## Mouse liver compared with kidney: tissue proteome [1-214 of 428]

Liver and kidney from mice were compared by tandem mass tag labelling. The liver's hepatocytes carry out the urea cycle, methionine metabolism and much of the body's detoxification. The kidney's proximal tubule cells have an absorptive brush border rich in transporters and peptidases.

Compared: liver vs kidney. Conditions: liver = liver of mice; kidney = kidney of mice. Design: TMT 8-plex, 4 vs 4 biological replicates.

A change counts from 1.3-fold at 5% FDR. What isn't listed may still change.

Of 1323 proteins tested, 223 were higher and 205 lower in “liver” than in “kidney”.

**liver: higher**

| gene | name | factor | consistent replicates |
| --- | --- | --- | --- |
| Gstp1 | Glutathione S-transferase P 1 | 8.5× | 4/4 |
| Cps1 | Carbamoyl-phosphate synthase [ammonia], mitochondrial | 8.3× | 4/4 |
| Rgn | Regucalcin | 7.5× | 4/4 |
| Fabp1 | Fatty acid-binding protein, liver | 7.4× | 4/4 |
| Uox | Uricase | 7.3× | 4/4 |
| Gnmt | Glycine N-methyltransferase | 6.4× | 4/4 |
| Akr1c6 | Estradiol 17 beta-dehydrogenase 5 | 6.2× | 4/4 |
| Hpd | 4-hydroxyphenylpyruvate dioxygenase | 6.2× | 4/4 |
| Ces3a | Carboxylesterase 3A | 6.1× | 4/4 |
| Mup2 | Major urinary protein 2 | 6.1× | 4/4 |
| Arg1 | Arginase-1 | 5.7× | 4/4 |
| Bhmt | Betaine--homocysteine S-methyltransferase 1 | 5.6× | 4/4 |
| Nudt7 | Peroxisomal coenzyme A diphosphatase NUDT7 | 5.1× | 4/4 |
| Adh1 | Alcohol dehydrogenase 1 | 5.1× | 4/4 |
| Mgst1 | Microsomal glutathione S-transferase 1 | 4.8× | 4/4 |
| Gsta3 | Glutathione S-transferase A3 | 4.6× | 4/4 |
| Hmgcs2 | Hydroxymethylglutaryl-CoA synthase, mitochondrial | 4.6× | 4/4 |
| Rdh7 | Retinol dehydrogenase 7 | 4.2× | 4/4 |
| Ca3 | Carbonic anhydrase 3 | 4.1× | 4/4 |
| Aldh1a1 | Aldehyde dehydrogenase 1A1 | 4× | 4/4 |
| Otc | Ornithine transcarbamylase, mitochondrial | 4× | 4/4 |
| Rab10 | Ras-related protein Rab-10 | 3.8× | 4/4 |
| Mat1a | S-adenosylmethionine synthase isoform type-1 | 3.4× | 4/4 |
| Sec14l2 | SEC14-like protein 2 | 3.3× | 4/4 |
| Ugt1a1 | UDP-glucuronosyltransferase 1A1 | 3.3× | 4/4 |
| Krt18 | Keratin, type I cytoskeletal 18 | 3.3× | 4/4 |
| Krt8 | Keratin, type II cytoskeletal 8 | 3.2× | 4/4 |
| Ugt2b17 | UDP-glucuronosyltransferase 2B17 | 3.2× | 4/4 |
| Gstm1 | Glutathione S-transferase Mu 1 | 3.1× | 4/4 |
| Rrbp1 | Ribosome-binding protein 1 | 3× | 4/4 |
| Pygl | Glycogen phosphorylase, liver form | 2.9× | 4/4 |
| Pgrmc1 | Membrane-associated progesterone receptor component 1 | 2.9× | 4/4 |
| Adk | Adenosine kinase | 2.8× | 4/4 |
| Ahcy | Adenosylhomocysteinase | 2.8× | 4/4 |
| Hsd11b1 | 11-beta-hydroxysteroid dehydrogenase 1 | 2.7× | 2/2 |
| Selenbp2 | Selenium-binding protein 2 | 2.6× | 4/4 |
| Ces2a | Pyrethroid hydrolase Ces2a | 2.6× | 4/4 |
| Comt | Catechol O-methyltransferase | 2.6× | 4/4 |
| Slco1a1 | Solute carrier organic anion transporter family member 1A1 | 2.6× | 4/4 |
| Asl | Argininosuccinate lyase | 2.5× | 4/4 |
| Ddt | D-dopachrome decarboxylase | 2.5× | 4/4 |
| Lrrc59 | Leucine-rich repeat-containing protein 59 | 2.5× | 4/4 |
| Ftcd | Formimidoyltransferase-cyclodeaminase | 2.3× | 4/4 |
| Fmo5 | Flavin-containing monooxygenase 5 | 2.3× | 4/4 |
| Psma4 | Proteasome subunit alpha type-4 | 2.3× | 4/4 |
| Tst | Thiosulfate sulfurtransferase | 2.3× | 4/4 |
| Aldh1l1 | Cytosolic 10-formyltetrahydrofolate dehydrogenase | 2.3× | 4/4 |
| Ces1d | Carboxylesterase 1D | 2.2× | 4/4 |
| Cyp2c29 | Cytochrome P450 2C29 | 2.2× | 4/4 |
| P4hb | Protein disulfide-isomerase | 2.2× | 4/4 |
| Syt2 | Synaptotagmin-2 | 2.2× | 4/4 |
| Fasn | Fatty acid synthase | 2.2× | 4/4 |
| Sfn | 14-3-3 protein sigma | 2.2× | 3/3 |
| Ppa1 | Inorganic pyrophosphatase | 2.1× | 4/4 |
| Rpl35a | Large ribosomal subunit protein eL33 | 2.1× | 4/4 |
| Glo1 | Lactoylglutathione lyase | 2.1× | 4/4 |
| Ndrg2 | Protein NDRG2 | 2.1× | 4/4 |
| Snd1 | Staphylococcal nuclease domain-containing protein 1 | 2.1× | 4/4 |
| Scp2 | Sterol carrier protein 2 | 2.1× | 4/4 |
| Prdx6 | Peroxiredoxin-6 | 2.1× | 4/4 |
| Cyp3a11/Cyp3a41a | Cytochrome P450 3A11 | 2.1× | 4/4 |
| Adh5 | Alcohol dehydrogenase class-3 | 2× | 4/4 |
| Cyp2f2 | Cytochrome P450 2F2 | 2× | 4/4 |
| Sfxn5 | Sideroflexin-5 | 2× | 3/3 |
| Akr1c13 | Aldo-keto reductase family 1 member C13 | 2× | 2/2 |
| Glul | Glutamine synthetase | 2× | 4/4 |
| Haao | 3-hydroxyanthranilate 3,4-dioxygenase | 2× | 4/4 |
| Btf3 | Transcription factor BTF3 | 2× | 2/2 |
| Sec61b | Protein transport protein Sec61 subunit beta | 2× | 4/4 |
| Tmt1b | Thiol S-methyltransferase TMT1B | 2× | 4/4 |
| Acaa2 | 3-ketoacyl-CoA thiolase, mitochondrial | 2× | 4/4 |
| Rpl24 | Large ribosomal subunit protein eL24 | 2× | 4/4 |
| Ephx1 | Epoxide hydrolase 1 | 2× | 4/4 |
| Glud1 | Glutamate dehydrogenase 1, mitochondrial | 2× | 4/4 |
| Hspa5 | Endoplasmic reticulum chaperone BiP | 1.9× | 4/4 |
| Aldh2 | Aldehyde dehydrogenase, mitochondrial | 1.9× | 4/4 |
| Tpd52l2 | Tumor protein D54 | 1.9× | 4/4 |
| Acsf2 | Medium-chain acyl-CoA ligase ACSF2, mitochondrial | 1.9× | 4/4 |
| Rpl23a | Large ribosomal subunit protein uL23 | 1.9× | 4/4 |
| Fah | Fumarylacetoacetase | 1.9× | 4/4 |
| Hgd | Homogentisate 1,2-dioxygenase | 1.9× | 4/4 |
| Cth | Cystathionine gamma-lyase | 1.9× | 3/3 |
| H6pd | GDH/6PGL endoplasmic bifunctional protein | 1.9× | 4/4 |
| Cyp2d10 | Cytochrome P450 2D10 | 1.8× | 3/3 |
| Ddost | Dolichyl-diphosphooligosaccharide--protein glycosyltransferase 48 kDa subunit | 1.8× | 4/4 |
| Cyp1a2 | Cytochrome P450 1A2 | 1.8× | 2/2 |
| Rps20 | Small ribosomal subunit protein uS10 | 1.8× | 4/4 |
| Cdv3 | Protein CDV3 | 1.8× | 4/4 |
| Sardh | Sarcosine dehydrogenase, mitochondrial | 1.8× | 4/4 |
| Slc25a10 | Mitochondrial dicarboxylate carrier | 1.8× | 4/4 |
| Rplp1 | Large ribosomal subunit protein P1 | 1.8× | 4/4 |
| Pdia4 | Protein disulfide-isomerase A4 | 1.8× | 4/4 |
| Pdia6 | Protein disulfide-isomerase A6 | 1.8× | 4/4 |
| Ctbp1 | C-terminal-binding protein 1 | 1.7× | 4/4 |
| Hopx | Homeodomain-only protein | 1.7× | 2/2 |
| Rpl14 | Large ribosomal subunit protein eL14 | 1.7× | 4/4 |
| Hsp90b1 | Endoplasmin | 1.7× | 4/4 |
| Dbi | Acyl-CoA-binding protein | 1.7× | 4/4 |
| Fabp5 | Fatty acid-binding protein 5 | 1.7× | 4/4 |
| Eif3g | Eukaryotic translation initiation factor 3 subunit G | 1.7× | 3/3 |
| Nipsnap1 | Protein NipSnap homolog 1 | 1.7× | 4/4 |
| Rpl8 | Large ribosomal subunit protein uL2 | 1.7× | 4/4 |
| Ppib | Peptidyl-prolyl cis-trans isomerase B | 1.7× | 4/4 |
| Acyp1 | Acylphosphatase-1 | 1.7× | 4/4 |
| Rpl37a | Large ribosomal subunit protein eL43 | 1.7× | 4/4 |
| Csad | Cysteine sulfinic acid decarboxylase | 1.7× | 4/4 |
| Acsl1 | Long-chain-fatty-acid--CoA ligase 1 | 1.7× | 4/4 |

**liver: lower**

| gene | protein name | factor | consistent replicates |
| --- | --- | --- | --- |
| Vil1 | Villin-1 | 7.1× | 4/4 |
| S100g | Protein S100-G | 6.5× | 3/3 |
| Lrp2 | Low-density lipoprotein receptor-related protein 2 | 6.4× | 4/4 |
| Acsm2 | Acyl-coenzyme A synthetase ACSM2, mitochondrial | 5.5× | 4/4 |
| Mep1a | Meprin A subunit alpha | 5.1× | 4/4 |
| Ace | Angiotensin-converting enzyme | 4.5× | 3/3 |
| Gatm | Glycine amidinotransferase, mitochondrial | 4.4× | 4/4 |
| Tinagl1 | Tubulointerstitial nephritis antigen-like | 3.7× | 4/4 |
| Pdzk1 | Na(+)/H(+) exchange regulatory cofactor NHE-RF3 | 3.5× | 4/4 |
| Lamb1 | Laminin subunit beta-1 | 3.4× | 4/4 |
| Anpep | Aminopeptidase N | 3.3× | 4/4 |
| Akr1c21 | Aldo-keto reductase family 1 member C21 | 3.3× | 4/4 |
| Ldhb | L-lactate dehydrogenase B chain | 3.2× | 4/4 |
| Atp1a1 | Sodium/potassium-transporting ATPase subunit alpha-1 | 3× | 4/4 |
| Atp1b1 | Sodium/potassium-transporting ATPase subunit beta-1 | 3× | 4/4 |
| Acy3 | N-acyl-aromatic-L-amino acid amidohydrolase (carboxylate-forming) | 2.9× | 4/4 |
| Myo6 | Unconventional myosin-VI | 2.9× | 3/3 |
| Gpx3 | Glutathione peroxidase 3 | 2.8× | 4/4 |
| Cdh16 | Cadherin-16 | 2.6× | 4/4 |
| Ezr | Ezrin | 2.6× | 4/4 |
| Ggt1 | Glutathione hydrolase 1 proenzyme | 2.6× | 4/4 |
| Nudt19 | Acyl-coenzyme A diphosphatase NUDT19 | 2.6× | 4/4 |
| Plvap | Plasmalemma vesicle-associated protein | 2.6× | 2/2 |
| Ugt3a1/Ugt3a2 | UDP-glucuronosyltransferase 3A1 | 2.5× | 4/4 |
| Atp5if1 | ATPase inhibitor, mitochondrial | 2.5× | 4/4 |
| Keg1 | Glycine N-acyltransferase-like protein Keg1 | 2.5× | 4/4 |
| Cryz | Quinone oxidoreductase | 2.4× | 4/4 |
| S100a11 | Protein S100-A11 | 2.4× | 4/4 |
| Slc4a4 | Electrogenic sodium bicarbonate cotransporter 1 | 2.3× | 4/4 |
| Blmh | Bleomycin hydrolase | 2.3× | 4/4 |
| Ehhadh | Peroxisomal bifunctional enzyme | 2.2× | 4/4 |
| Ldhd | Probable D-lactate dehydrogenase, mitochondrial | 2.2× | 4/4 |
| Prdx5 | Peroxiredoxin-5, mitochondrial | 2.2× | 4/4 |
| Cyp4b1 | Cytochrome P450 4B1 | 2.2× | 4/4 |
| Acad10 | Acyl-CoA dehydrogenase family member 10 | 2.2× | 4/4 |
| Gk | Glycerol kinase | 2.2× | 4/4 |
| Idh2 | Isocitrate dehydrogenase [NADP], mitochondrial | 2.1× | 4/4 |
| Cyfip2/Cyfip1 | Cytoplasmic FMR1-interacting protein 2 | 2.1× | 4/4 |
| Fahd1 | Oxaloacetate tautomerase FAHD1, mitochondrial | 2.1× | 4/4 |
| Acadm | Medium-chain specific acyl-CoA dehydrogenase, mitochondrial | 2.1× | 4/4 |
| Gpx4 | Phospholipid hydroperoxide glutathione peroxidase GPX4 | 2.1× | 4/4 |
| Cplx1 | Complexin-1 | 2.1× | 4/4 |
| Xpnpep1 | Xaa-Pro aminopeptidase 1 | 2× | 3/3 |
| Akr1a1 | Aldo-keto reductase family 1 member A1 | 2× | 4/4 |
| Hspa12a | Heat shock 70 kDa protein 12A | 2× | 4/4 |
| Pip4k2c | Phosphatidylinositol 5-phosphate 4-kinase type-2 gamma | 2× | 4/4 |
| Ank3 | Ankyrin-3 | 2× | 2/2 |
| Nid1 | Nidogen-1 | 1.9× | 4/4 |
| Rars2 | Probable arginine--tRNA ligase, mitochondrial | 1.9× | 4/4 |
| Lamb2 | Laminin subunit beta-2 | 1.9× | 4/4 |
| Sh3bgrl3 | SH3 domain-binding glutamic acid-rich-like protein 3 | 1.9× | 4/4 |
| Cox7c | Cytochrome c oxidase subunit 7C, mitochondrial | 1.9× | 4/4 |
| Slc3a2 | Amino acid transporter heavy chain SLC3A2 | 1.9× | 4/4 |
| Hmgn1 | Non-histone chromosomal protein HMG-14 | 1.9× | 3/3 |
| Ndufa2 | NADH dehydrogenase [ubiquinone] 1 alpha subcomplex subunit 2 | 1.9× | 4/4 |
| Nherf1 | Na(+)/H(+) exchange regulatory cofactor NHE-RF1 | 1.9× | 4/4 |
| Lama2 | Laminin subunit alpha-2 | 1.9× | 4/4 |
| Ca2 | Carbonic anhydrase 2 | 1.9× | 4/4 |
| Vdac1 | Non-selective voltage-gated ion channel VDAC1 | 1.8× | 4/4 |
| Bcat2 | Branched-chain-amino-acid aminotransferase, mitochondrial | 1.8× | 4/4 |
| Gss | Glutathione synthetase | 1.8× | 4/4 |
| Trip12 | E3 ubiquitin-protein ligase TRIP12 | 1.8× | 2/2 |
| Hspg2 | Basement membrane-specific heparan sulfate proteoglycan core protein | 1.8× | 4/4 |
| Epb41l1 | Band 4.1-like protein 1 | 1.8× | 4/4 |
| Gltp | Glycolipid transfer protein | 1.8× | 4/4 |
| Pecr | Peroxisomal trans-2-enoyl-CoA reductase | 1.8× | 4/4 |
| Atp6v1g1 | V-type proton ATPase subunit G 1 | 1.8× | 4/4 |
| Gls | Glutaminase kidney isoform, mitochondrial | 1.8× | 4/4 |
| Opa1 | Dynamin-like GTPase OPA1, mitochondrial | 1.7× | 4/4 |
| Rab5c | Ras-related protein Rab-5C | 1.7× | 4/4 |
| Ndufab1 | Acyl carrier protein, mitochondrial | 1.7× | 4/4 |
| Slirp | SRA stem-loop-interacting RNA-binding protein, mitochondrial | 1.7× | 4/4 |
| Gsta2 | Glutathione S-transferase A2 | 1.7× | 4/4 |
| Efhd2 | EF-hand domain-containing protein D2 | 1.7× | 2/2 |
| Lamc1 | Laminin subunit gamma-1 | 1.7× | 4/4 |
| Mtch1 | Mitochondrial carrier homolog 1 | 1.7× | 4/4 |
| Col1a1 | Collagen alpha-1(I) chain | 1.7× | 4/4 |
| Acss1 | Acetyl-coenzyme A synthetase 2-like, mitochondrial | 1.7× | 4/4 |
| Bcam | Basal cell adhesion molecule | 1.7× | 4/4 |
| Apoa4 | Apolipoprotein A-IV | 1.7× | 2/2 |
| Oxct1 | Succinyl-CoA:3-ketoacid coenzyme A transferase 1, mitochondrial | 1.6× | 4/4 |
| Rab14 | Ras-related protein Rab-14 | 1.6× | 4/4 |
| Lpp | Lipoma-preferred partner homolog | 1.6× | 3/3 |
| Cotl1 | Coactosin-like protein | 1.6× | 4/4 |
| Ubqln2 | Ubiquilin-2 | 1.6× | 3/3 |
| Slc25a3 | Solute carrier family 25 member 3 | 1.6× | 4/4 |
| Cpt1b | Carnitine O-palmitoyltransferase 1, muscle isoform | 1.6× | 2/2 |
| Sri | Sorcin | 1.6× | 4/4 |
| Col1a2 | Collagen alpha-2(I) chain | 1.6× | 4/4 |
| Ndufa4 | Cytochrome c oxidase subunit NDUFA4 | 1.6× | 4/4 |
| Atp5pf | ATP synthase peripheral stalk subunit F6, mitochondrial | 1.6× | 4/4 |
| Cox7a1 | Cytochrome c oxidase subunit 7A1, mitochondrial | 1.6× | 4/4 |
| Epb41l3 | Band 4.1-like protein 3 | 1.6× | 4/4 |
| Rbm3 | RNA-binding protein 3 | 1.6× | 4/4 |
| H2ax | Histone H2AX | 1.6× | 4/4 |
| Fabp3 | Fatty acid-binding protein, heart | 1.5× | 4/4 |
| U2af2 | Splicing factor U2AF 65 kDa subunit | 1.5× | 4/4 |
| Mapt | Microtubule-associated protein tau | 1.5× | 4/4 |
| Vps4b | Vacuolar protein sorting-associated protein 4B | 1.5× | 4/4 |
| Cox5a | Cytochrome c oxidase subunit 5A, mitochondrial | 1.5× | 4/4 |
| Hras/Kras/Nras | GTPase HRas | 1.5× | 4/4 |
| Crot | Peroxisomal carnitine O-octanoyltransferase | 1.5× | 4/4 |
| Aco2 | Aconitate hydratase, mitochondrial | 1.5× | 4/4 |
| Ndufv3 | NADH dehydrogenase [ubiquinone] flavoprotein 3, mitochondrial | 1.5× | 4/4 |
| Cdh13 | Cadherin-13 | 1.5× | 4/4 |
| Idh3a | Isocitrate dehydrogenase [NAD] subunit alpha, mitochondrial | 1.5× | 4/4 |
| Capza1 | F-actin-capping protein subunit alpha-1 | 1.5× | 4/4 |

Urea cycle enzymes (Cps1, Otc, Arg1) and methyl-group metabolism enzymes (Gnmt, Bhmt, Mat1a) are higher in liver, together with detoxification enzymes and major urinary protein. The kidney shows higher levels of proximal tubule brush-border proteins such as villin-1, megalin (Lrp2), meprin A, aminopeptidase N and angiotensin-converting enzyme, as well as Na/K-ATPase subunits.